# Protein content of mouse soleus muscle across seven inbred strains and several diets (1 to 236 of 2366)

Soleus, a hindlimb muscle rich in slow-twitch oxidative fibres, was taken from mice of seven genetically distinct inbred strains kept on different diets. The study used this genetic and dietary diversity to look for proteins linked to how well muscle responds to insulin. All animals are pooled here to give a general picture of what the soleus contains.

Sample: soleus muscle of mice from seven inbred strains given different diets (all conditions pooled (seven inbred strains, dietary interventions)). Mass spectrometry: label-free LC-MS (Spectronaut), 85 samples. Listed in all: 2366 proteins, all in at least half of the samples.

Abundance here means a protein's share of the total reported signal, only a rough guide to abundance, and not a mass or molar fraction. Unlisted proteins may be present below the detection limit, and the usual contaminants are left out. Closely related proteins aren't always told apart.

1. Tpm2, Tropomyosin beta chain [P58774] — 11%
2. Myl3, Myosin light chain 3 [P09542] — 9.3%
3. Tpm1, Tropomyosin alpha-1 chain [P58771] — 6.8%
4. Myl11, Myosin regulatory light chain 11 [P97457] — 5.3%
5. Myl1, Myosin light chain 1/3, skeletal muscle isoform [P05977] — 5.2%
6. Tpm3, Tropomyosin alpha-3 chain [P21107] — 4.2%
7. Actg2/Acta1, Actin, gamma-enteric smooth muscle [P63268] — 3%
8. Myl2, Myosin regulatory light chain 2, ventricular/cardiac muscle isoform [P51667] — 2.6%
9. Ckm, Creatine kinase M-type [P07310] — 2.5%
10. Col1a1, Collagen alpha-1(I) chain [P11087] — 2.4%
11. Mb, Myoglobin [P04247] — 2.2%
12. Tnnt3, Troponin T, fast skeletal muscle [Q9QZ47] — 1.9%
13. Fabp3, Fatty acid-binding protein, heart [P11404] — 1.8%
14. Col1a2, Collagen alpha-2(I) chain [Q01149] — 1.7%
15. Tnnc2, Troponin C, skeletal muscle [P20801] — 1.1%
16. Ak1, Adenylate kinase isoenzyme 1 [Q9R0Y5] — 1.1%
17. Pvalb, Parvalbumin alpha [P32848] — 0.95%
18. Ca3, Carbonic anhydrase 3 [P16015] — 0.91%
19. Tnnt1, Troponin T, slow skeletal muscle [O88346] — 0.65%
20. Tnnc1, Troponin C, slow skeletal and cardiac muscles [P19123] — 0.6%
21. Tnni2, Troponin I, fast skeletal muscle [P13412] — 0.55%
22. Gapdh, Glyceraldehyde-3-phosphate dehydrogenase [P16858] — 0.54%
23. Mdh1, Malate dehydrogenase, cytoplasmic [P14152] — 0.52%
24. H2bc7/H2bc14/H2bc3/…, Histone H2B type 1-F/J/L [P10853] — 0.46%
25. Myl6, Myosin light polypeptide 6 [Q60605] — 0.46%
26. Myl6b, Myosin light chain 6B [Q8CI43] — 0.44%
27. Aldoa, Fructose-bisphosphate aldolase A [P05064] — 0.41%
28. Cox5a, Cytochrome c oxidase subunit 5A, mitochondrial [P12787] — 0.41%
29. Hspb6, Heat shock protein beta-6 [Q5EBG6] — 0.38%
30. Eno3, Beta-enolase [P21550] — 0.37%
31. Pgam2, Phosphoglycerate mutase 2 [O70250] — 0.36%
32. Uqcrh, Cytochrome b-c1 complex subunit 6, mitochondrial [P99028] — 0.34%
33. Tnni1, Troponin I, slow skeletal muscle [Q9WUZ5] — 0.33%
34. Cox6b1, Cytochrome c oxidase subunit 6B1 [P56391] — 0.31%
35. Ldb3, LIM domain-binding protein 3 [Q9JKS4] — 0.31%
36. Atp5pf, ATP synthase peripheral stalk subunit F6, mitochondrial [P97450] — 0.31%
37. Rps27a, Ubiquitin-ribosomal protein eS31 fusion protein [P62983] — 0.29%
38. Uqcrfs1, Cytochrome b-c1 complex subunit Rieske, mitochondrial [Q9CR68] — 0.27%
39. Cycs, Cytochrome c, somatic [P62897] — 0.26%
40. Sod1, Superoxide dismutase [Cu-Zn] [P08228] — 0.26%
41. Ckmt2, Creatine kinase S-type, mitochondrial [Q6P8J7] — 0.25%
42. Myh6/Myh7, Myosin-6 [Q02566] — 0.24%
43. Pebp1, Phosphatidylethanolamine-binding protein 1 [P70296] — 0.23%
44. Hspe1, 10 kDa heat shock protein, mitochondrial [Q64433] — 0.21%
45. Uqcrb, Cytochrome b-c1 complex subunit 7 [Q9D855] — 0.21%
46. Casq1, Calsequestrin-1 [O09165] — 0.21%
47. Mdh2, Malate dehydrogenase, mitochondrial [P08249] — 0.21%
48. Tpi1, Triosephosphate isomerase [P17751] — 0.21%
49. Pdlim1, PDZ and LIM domain protein 1 [O70400] — 0.2%
50. Ndufs6, NADH dehydrogenase [ubiquinone] iron-sulfur protein 6, mitochondrial [P52503] — 0.2%
51. Acta1, Actin, alpha skeletal muscle [P68134] — 0.2%
52. Atp5f1d, ATP synthase F(1) complex subunit delta, mitochondrial [Q9D3D9] — 0.19%
53. Fmod, Fibromodulin [P50608] — 0.18%
54. Atp5pd, ATP synthase peripheral stalk subunit d, mitochondrial [Q9DCX2] — 0.18%
55. Pgk1, Phosphoglycerate kinase 1 [P09411] — 0.17%
56. Lum, Lumican [P51885] — 0.17%
57. Atp5f1b, ATP synthase F(1) complex catalytic subunit beta, mitochondrial [P56480] — 0.17%
58. Got1, Aspartate aminotransferase, cytoplasmic [P05201] — 0.16%
59. Dbi, Acyl-CoA-binding protein [P31786] — 0.16%
60. Myh7, Myosin-7 [Q91Z83] — 0.16%
61. Csrp3, Cysteine and glycine-rich protein 3 [P50462] — 0.15%
62. Fhl1, Four and a half LIM domains protein 1 [P97447] — 0.15%
63. Fabp4, Fatty acid-binding protein, adipocyte [P04117] — 0.15%
64. H1-4, Histone H1.4 [P43274] — 0.14%
65. Ldhb, L-lactate dehydrogenase B chain [P16125] — 0.14%
66. Eno1, Alpha-enolase [P17182] — 0.14%
67. Got2, Aspartate aminotransferase, mitochondrial [P05202] — 0.14%
68. Myoz2, Myozenin-2 [Q9JJW5] — 0.14%
69. Pkm, Pyruvate kinase PKM [P52480] — 0.13%
70. Ndufab1, Acyl carrier protein, mitochondrial [Q9CR21] — 0.12%
71. Atp5f1a, ATP synthase F(1) complex subunit alpha, mitochondrial [Q03265] — 0.12%
72. Pdlim5, PDZ and LIM domain protein 5 [Q8CI51] — 0.12%
73. Cyct/Cycs, Cytochrome c, testis-specific [P00015] — 0.12%
74. Serpina1a/Serpina1c, Alpha-1-antitrypsin 1-1 [P07758] — 0.12%
75. Actb/Actg1, Actin, cytoplasmic 1 [P60710] — 0.12%
76. Ldha, L-lactate dehydrogenase A chain [P06151] — 0.12%
77. Cox5b, Cytochrome c oxidase subunit 5B, mitochondrial [P19536] — 0.12%
78. Serpina3k, Serine protease inhibitor A3K [P07759] — 0.12%
79. Hspb1, Heat shock protein beta-1 [P14602] — 0.11%
80. Bin1, Myc box-dependent-interacting protein 1 [O08539] — 0.11%
81. Aco2, Aconitate hydratase, mitochondrial [Q99KI0] — 0.11%
82. Hpx, Hemopexin [Q91X72] — 0.11%
83. Ndufs4, NADH dehydrogenase [ubiquinone] iron-sulfur protein 4, mitochondrial [Q9CXZ1] — 0.11%
84. Eef1a1/Eef1a2, Elongation factor 1-alpha 1 [P10126] — 0.11%
85. Atp5me, ATP synthase F(0) complex subunit e, mitochondrial [Q06185] — 0.1%
86. Fxyd1, Phospholemman [Q9Z239] — 0.1%, found in 84 of 85
87. Lgals1, Galectin-1 [P16045] — 0.1%
88. Slc25a4, ADP/ATP translocase 1 [P48962] — 0.1%
89. Tpm4, Tropomyosin alpha-4 chain [Q6IRU2] — 0.1%
90. Vim, Vimentin [P20152] — 0.099%
91. Des, Desmin [P31001] — 0.098%
92. H4c1, Histone H4 [P62806] — 0.098%
93. Ndufv3, NADH dehydrogenase [ubiquinone] flavoprotein 3, mitochondrial [Q8BK30] — 0.098%
94. Dcn, Decorin [P28654] — 0.097%
95. Mbp, Myelin basic protein [P04370] — 0.096%
96. Cryab, Alpha-crystallin B chain [P23927] — 0.092%
97. Sod2, Superoxide dismutase [Mn], mitochondrial [P09671] — 0.085%
98. Apoa2, Apolipoprotein A-II [P09813] — 0.085%
99. Tuba1c, Tubulin alpha-1C chain [P68373] — 0.082%
100. Hspb7, Heat shock protein beta-7 [P35385] — 0.082%
101. Calm1/Calm2/Calm3, Calmodulin-1 [P0DP26] — 0.082%
102. Idh2, Isocitrate dehydrogenase [NADP], mitochondrial [P54071] — 0.08%
103. Ndufa7, NADH dehydrogenase [ubiquinone] 1 alpha subcomplex subunit 7 [Q9Z1P6] — 0.076%
104. Park7, Parkinson disease protein 7 homolog [Q99LX0] — 0.076%
105. Rplp2, Large ribosomal subunit protein P2 [P99027] — 0.076%
106. Myh4, Myosin-4 [Q5SX39] — 0.072%
107. Cox4i1, Cytochrome c oxidase subunit 4 isoform 1, mitochondrial [P19783] — 0.071%
108. Ttr, Transthyretin [P07309] — 0.07%
109. Myh8, Myosin-8 [P13542] — 0.069%
110. Prdx6, Peroxiredoxin-6 [O08709] — 0.068%
111. Bag3, BAG family molecular chaperone regulator 3 [Q9JLV1] — 0.068%
112. Tuba3a/Tuba4a/Tuba1c/…, Tubulin alpha-3 chain [P05214] — 0.067%
113. Etfb, Electron transfer flavoprotein subunit beta [Q9DCW4] — 0.067%
114. Bgn, Biglycan [P28653] — 0.067%
115. Txn, Thioredoxin [P10639] — 0.066%
116. Prelp, Prolargin [Q9JK53] — 0.065%
117. Prdx5, Peroxiredoxin-5, mitochondrial [P99029] — 0.064%
118. Nme2, Nucleoside diphosphate kinase B [Q01768] — 0.064%
119. Etfa, Electron transfer flavoprotein subunit alpha, mitochondrial [Q99LC5] — 0.062%
120. C1qbp, Complement component 1 Q subcomponent-binding protein, mitochondrial [O35658] — 0.062%
121. Cdh13, Cadherin-13 [Q9WTR5] — 0.062%
122. Tcap, Telethonin [O70548] — 0.059%
123. Apobec2, C->U-editing enzyme APOBEC-2 [Q9WV35] — 0.058%
124. Ndrg2, Protein NDRG2 [Q9QYG0] — 0.057%
125. Apoa4, Apolipoprotein A-IV [P06728] — 0.055%
126. Atox1, Copper transport protein ATOX1 [O08997] — 0.053%
127. Acyp2, Acylphosphatase-2 [P56375] — 0.053%
128. Hspa8, Heat shock cognate 71 kDa protein [P63017] — 0.052%
129. Hist2h2aa1/H2ac15, Histone H2A type 2-A [Q6GSS7] — 0.052%
130. Cox6c, Cytochrome c oxidase subunit 6C [Q9CPQ1] — 0.052%
131. Ndufv2, NADH dehydrogenase [ubiquinone] flavoprotein 2, mitochondrial [Q9D6J6] — 0.051%
132. Tubb1/Tubb4b/Tubb5/…, Tubulin beta-1 chain [A2AQ07] — 0.051%
133. Pgk2/Pgk1, Phosphoglycerate kinase 2 [P09041] — 0.05%
134. Ndufa4, Cytochrome c oxidase subunit NDUFA4 [Q62425] — 0.049%
135. Hint1, Adenosine 5'-monophosphoramidase HINT1 [P70349] — 0.049%
136. Myoz1, Myozenin-1 [Q9JK37] — 0.049%
137. Glo1, Lactoylglutathione lyase [Q9CPU0] — 0.049%
138. Serpina1d, Alpha-1-antitrypsin 1-4 [Q00897] — 0.048%
139. Acadl, Long-chain specific acyl-CoA dehydrogenase, mitochondrial [P51174] — 0.047%
140. Crip1, Cysteine-rich protein 1 [P63254] — 0.047%, found in 83 of 85
141. Ogn, Mimecan [Q62000] — 0.046%
142. S100a6, Protein S100-A6 [P14069] — 0.046%
143. Myl12b/Myl9, Myosin regulatory light chain 12B [Q3THE2] — 0.046%
144. S100a10, Protein S100-A10 [P08207] — 0.044%
145. Ahsg, Alpha-2-HS-glycoprotein [P29699] — 0.043%
146. Cuta, Protein CutA [Q9CQ89] — 0.043%
147. Ppia, Peptidyl-prolyl cis-trans isomerase A [P17742] — 0.043%
148. Ndufs8, NADH dehydrogenase [ubiquinone] iron-sulfur protein 8, mitochondrial [Q8K3J1] — 0.043%
149. Smpx, Small muscular protein [Q9DC77] — 0.042%
150. Akr1b1, Aldo-keto reductase family 1 member B1 [P45376] — 0.042%
151. Idh3a, Isocitrate dehydrogenase [NAD] subunit alpha, mitochondrial [Q9D6R2] — 0.042%
152. Adss1, Adenylosuccinate synthetase isozyme 1 [P28650] — 0.042%
153. Myh1, Myosin-1 [Q5SX40] — 0.041%
154. Mpz, Myelin protein P0 [P27573] — 0.041%
155. Cd99, CD99 antigen [Q8VCN6] — 0.041%
156. Eci1, Enoyl-CoA delta isomerase 1, mitochondrial [P42125] — 0.04%
157. Serpina1b, Alpha-1-antitrypsin 1-2 [P22599] — 0.04%
158. Col5a1, Collagen alpha-1(V) chain [O88207] — 0.039%
159. Cav1, Caveolin-1 [P49817] — 0.039%
160. Arhgdia, Rho GDP-dissociation inhibitor 1 [Q99PT1] — 0.038%
161. Calu, Calumenin [O35887] — 0.038%
162. Timm13, Mitochondrial import inner membrane translocase subunit Tim13 [P62075] — 0.037%
163. Fth1, Ferritin heavy chain [P09528] — 0.037%
164. Cs, Citrate synthase, mitochondrial [Q9CZU6] — 0.037%
165. Hadh, Hydroxyacyl-coenzyme A dehydrogenase, mitochondrial [Q61425] — 0.037%
166. Ndufb7, NADH dehydrogenase [ubiquinone] 1 beta subcomplex subunit 7 [Q9CR61] — 0.037%
167. H1-5, Histone H1.5 [P43276] — 0.037%
168. Prdx2, Peroxiredoxin-2 [Q61171] — 0.036%
169. H3c1/H3c2, Histone H3.1 [P68433] — 0.036%, found in 82 of 85
170. Psap, Prosaposin [Q61207] — 0.036%
171. Ndufb1, NADH dehydrogenase [ubiquinone] 1 beta subcomplex subunit 1 [P0DN34] — 0.035%
172. Serpina1e, Alpha-1-antitrypsin 1-5 [Q00898] — 0.035%, found in 67 of 85
173. Jsrp1, Junctional sarcoplasmic reticulum protein 1 [Q3MI48] — 0.035%
174. Acaa2, 3-ketoacyl-CoA thiolase, mitochondrial [Q8BWT1] — 0.034%
175. Gsto1, Glutathione S-transferase omega-1 [O09131] — 0.034%
176. Hnrnpa2b1, Heterogeneous nuclear ribonucleoproteins A2/B1 [O88569] — 0.034%
177. Ddt, D-dopachrome decarboxylase [O35215] — 0.032%
178. Mif, Macrophage migration inhibitory factor [P34884] — 0.032%
179. Eif5a, Eukaryotic translation initiation factor 5A-1 [P63242] — 0.032%
180. Ybx3, Y-box-binding protein 3 [Q9JKB3] — 0.032%
181. Pgm1, Phosphoglucomutase-1 [Q9D0F9] — 0.032%
182. Ftl1, Ferritin light chain 1 [P29391] — 0.032%
183. Dlst, Dihydrolipoyllysine-residue succinyltransferase component of 2-oxoglutarate dehydrogenase complex, mitochondrial [Q9D2G2] — 0.032%
184. Tpt1, Translationally-controlled tumor protein [P63028] — 0.032%
185. Map4, Microtubule-associated protein 4 [P27546] — 0.031%
186. Gpi, Glucose-6-phosphate isomerase [P06745] — 0.031%
187. Ube2l3, Ubiquitin-conjugating enzyme E2 L3 [P68037] — 0.03%
188. Fkbp1a, Peptidyl-prolyl cis-trans isomerase FKBP1A [P26883] — 0.03%
189. Cisd1, CDGSH iron-sulfur domain-containing protein 1 [Q91WS0] — 0.03%
190. Cfl2, Cofilin-2 [P45591] — 0.03%
191. Cd36, Platelet glycoprotein 4 [Q08857] — 0.03%
192. Timm8a1, Mitochondrial import inner membrane translocase subunit Tim8 A [Q9WVA2] — 0.03%
193. Dld, Dihydrolipoyl dehydrogenase, mitochondrial [O08749] — 0.029%
194. Pzp, Pregnancy zone protein [Q61838] — 0.029%
195. Atp5mk, ATP synthase F(0) complex subunit k, mitochondrial [Q78IK2] — 0.029%
196. Tppp3, Tubulin polymerization-promoting protein family member 3 [Q9CRB6] — 0.029%
197. Bin2/Bin1/Amph, Bridging integrator 2 [D3Z6Q9] — 0.028%, found in 83 of 85
198. Hspb2, Heat shock protein beta-2 [Q99PR8] — 0.028%
199. Tmem109, Voltage-gated monoatomic cation channel TMEM109 [Q3UBX0] — 0.028%
200. Hmgb1, High mobility group protein B1 [P63158] — 0.028%
201. Acadm, Medium-chain specific acyl-CoA dehydrogenase, mitochondrial [P45952] — 0.028%
202. Pgm5, Phosphoglucomutase-like protein 5 [Q8BZF8] — 0.028%
203. Arpp19, cAMP-regulated phosphoprotein 19 [P56212] — 0.027%
204. Hsp90ab1, Heat shock protein HSP 90-beta [P11499] — 0.027%
205. Gstp1, Glutathione S-transferase P 1 [P19157] — 0.027%
206. Actn2, Alpha-actinin-2 [Q9JI91] — 0.027%
207. Selenbp1, Methanethiol oxidase [P17563] — 0.026%
208. Ndufs5, NADH dehydrogenase [ubiquinone] iron-sulfur protein 5 [Q99LY9] — 0.026%
209. Prdx1, Peroxiredoxin-1 [P35700] — 0.026%
210. Vdac3, Non-selective voltage-gated ion channel VDAC3 [Q60931] — 0.026%
211. Pdlim3, PDZ and LIM domain protein 3 [O70209] — 0.026%
212. Ankrd2, Ankyrin repeat domain-containing protein 2 [Q9WV06] — 0.026%
213. Synpo2, Synaptopodin-2 [Q91YE8] — 0.026%
214. Rps25, Small ribosomal subunit protein eS25 [P62852] — 0.026%
215. Bsg, Basigin [P18572] — 0.026%
216. Kng1, Kininogen-1 [O08677] — 0.025%
217. Atp1b1, Sodium/potassium-transporting ATPase subunit beta-1 [P14094] — 0.025%
218. Kera, Keratocan [O35367] — 0.025%
219. Mrpl12, Large ribosomal subunit protein bL12m [Q9DB15] — 0.025%
220. Prdx3, Thioredoxin-dependent peroxide reductase, mitochondrial [P20108] — 0.025%
221. Pdlim7, PDZ and LIM domain protein 7 [Q3TJD7] — 0.025%
222. Srl, Sarcalumenin [Q7TQ48] — 0.025%
223. Adipoq, Adiponectin [Q60994] — 0.024%
224. Atp5mf, ATP synthase F(0) complex subunit f, mitochondrial [P56135] — 0.024%
225. Fh, Fumarate hydratase, mitochondrial [P97807] — 0.023%
226. Sucla2, Succinate--CoA ligase [ADP-forming] subunit beta, mitochondrial [Q9Z2I9] — 0.023%
227. Cavin1, Caveolae-associated protein 1 [O54724] — 0.023%
228. Nol3, Nucleolar protein 3 [Q9D1X0] — 0.023%
229. Pygm, Glycogen phosphorylase, muscle form [Q9WUB3] — 0.023%
230. Ywhae, 14-3-3 protein epsilon [P62259] — 0.023%
231. Chchd2, Coiled-coil-helix-coiled-coil-helix domain-containing protein 2 [Q9D1L0] — 0.023%
232. Ywhaz, 14-3-3 protein zeta/delta [P63101] — 0.022%
233. Cox7a2, Cytochrome c oxidase subunit 7A2, mitochondrial [P48771] — 0.022%
234. Ube2n, Ubiquitin-conjugating enzyme E2 N [P61089] — 0.022%
235. Gatd3, Glutamine amidotransferase-like class 1 domain-containing protein 3, mitochondrial [Q9D172] — 0.022%
236. Mtco2, Cytochrome c oxidase subunit 2 [P00405] — 0.022%

Contractile proteins lead the list, with slow-fibre isoforms such as Myl3, Myl2, Tnnt1 and Tnnc1 alongside fast-fibre forms (Myl1, Tnnt3, Tnnc2, Pvalb), consistent with the mixed fibre make-up of soleus. Myoglobin, creatine kinase and respiratory chain subunits reflect the muscle's oxidative metabolism. Type I collagen comes from connective tissue within the dissected muscle.